Matrilin-1 (Matn1) in Mus musculus

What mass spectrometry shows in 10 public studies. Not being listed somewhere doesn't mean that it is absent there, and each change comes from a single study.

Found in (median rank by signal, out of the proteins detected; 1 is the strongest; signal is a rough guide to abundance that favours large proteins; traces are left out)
* forepaw | no. 86 of 3500 (1 study)
* humerus | no. 160 of 240 (1 study)
* fetal liver HSPCs | no. 690 of 3800 (1 study)
* cochlea | no. 480 of 1300 (1 study)
* tendon | no. 660 of 2300 (1 study)
* gonadal white adipocytes | no. 1700 of 7600 (1 study)
* blood plasma | no. 1200 of 2400 (1 study)
* nucleus pulposus | no. 2600 of 4300 (1 study)
* embryo head | no. 4400 of 7400 (1 study)

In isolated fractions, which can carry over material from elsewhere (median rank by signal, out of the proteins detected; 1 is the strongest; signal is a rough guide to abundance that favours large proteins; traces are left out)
* primary hepatocytes, culture medium | no. 780 of 2900 (1 study)

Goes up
* neonatal vs normal-hearing adult [cochleae of male BALB/c mice vs cochleae of adult male BALB/c mice]: 190x (n=3)

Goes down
* medium from Atg7 knockout adipocytes vs medium from wild type adipocytes, both on high-fat diet [medium conditioned for 24 h by gonadal white adipose tissue adipocytes from high-fat-diet-fed mice]: 3.8x (n=4)